**gamma-Linolenic acid**

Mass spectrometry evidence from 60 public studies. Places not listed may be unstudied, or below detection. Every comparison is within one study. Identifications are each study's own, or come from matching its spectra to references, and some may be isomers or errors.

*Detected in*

blood plasma (Homo sapiens)  11 studies
blood serum (Homo sapiens)  10 studies
blood plasma (Mus musculus)  4 studies
urine (Homo sapiens)  3 studies
heart (Mus musculus)  2 studies
cecal contents (Mus musculus)  2 studies
blood plasma (Rattus norvegicus)  2 studies
eggs (Aedes albopictus)  1 study
milk (Capra hircus)  1 study
mother bulb (Corydalis yanhusuo)  1 study
son bulb (Corydalis yanhusuo)  1 study
pancreas (Homo sapiens)  1 study
keratinocytes (Homo sapiens)  1 study
sputum (Homo sapiens)  1 study
blood (Homo sapiens)  1 study
fibroblasts (Homo sapiens)  1 study
BeWo cells (Homo sapiens)  1 study
cord blood plasma (Homo sapiens)  1 study
saliva (Homo sapiens)  1 study
thyroid (Homo sapiens)  1 study
amniotic fluid (Homo sapiens)  1 study
glioma stem cells (Homo sapiens)  1 study
RAW264.7 cells (Mus musculus)  1 study
glioblastoma neurospheres (Mus musculus)  1 study
placenta (Mus musculus)  1 study
kidney cortex (Mus musculus)  1 study
kidney (Mus musculus)  1 study
lung (Mus musculus)  1 study
liver (Mus musculus)  1 study
small intestine (Mus musculus)  1 study
extraocular muscle (Mus musculus)  1 study
cecal contents (Mus musculus with Tritrichomonas musculis)  1 study
cecum (Mus musculus)  1 study
cecum (Mus musculus with Tritrichomonas musculis)  1 study
blood serum (Mus musculus)  1 study
blood serum (Mus musculus with Tritrichomonas musculis)  1 study
feces (Mus musculus)  1 study
feces (Mus musculus with Limosilactobacillus reuteri)  1 study
CD8+ T cells (Mus musculus)  1 study
amniotic fluid (Rattus norvegicus)  1 study
lung (Rattus norvegicus)  1 study
cerebral cortex (Rattus norvegicus)  1 study
blood plasma (Tamiasciurus hudsonicus)  1 study
feces (microbial community with Homo sapiens)  1 study

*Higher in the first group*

immediately after race walk vs before race walk [serum of male student race-walking athletes]: 2.7-fold (n=19)
G6pd knockout vs G6pd control [activated splenic naive CD8+ T cells from male C57BL/6J mice, cultured with anti-CD3, anti-CD28 and IL-2 for 24 h]: 4.8-fold (n=3)
hyperoxia (>95% O2) vs room air, saline-treated [lungs of adult female C57BL/6 mice]: 2.2-fold (n=3)
high cholesterol/high fat diet vs normal diet, both Ldlr knockout [thioglycollate-elicited peritoneal macrophages of male mice]: 1.9-fold (n=9)
Ldlr knockout vs wild type, both on normal diet [thioglycollate-elicited peritoneal macrophages of male mice]: 1.5-fold (n=9)
Ldlr knockout vs wild type, both on high cholesterol/high fat diet [thioglycollate-elicited peritoneal macrophages of male mice]: 1.9-fold (n=9)
Hürthle cell tumor vs normal thyroid [oncocytic (Hürthle cell) thyroid tumor tissue from people vs normal thyroid tissue from people]: 1.9-fold (n=18)

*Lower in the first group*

after meal vs before meal, control low-fat diet [blood plasma of rats fed a low-fat control diet]: 2.7-fold (n=10)
high-fat diet vs low-fat control diet, before meal [blood plasma of rats fed a high-fat diet vs blood plasma of rats fed a low-fat control diet]: 1.7-fold (n=10)
vancomycin vs placebo, both on high-fat diet [cecal contents of 129S1/SvImJ mice]: 8.1-fold (n=4)
metronidazole vs placebo, both on high-fat diet [cecal contents of 129S6/SvEvTac mice]: 3.9-fold (n=4)
CHCHD10 S59L/+ knock-in vs wild type [heart of symptomatic mice]: 2.7-fold (n=12)
maturity period vs expansion period [son bulbs of field-grown Corydalis yanhusuo]: 1.5-fold (n=3)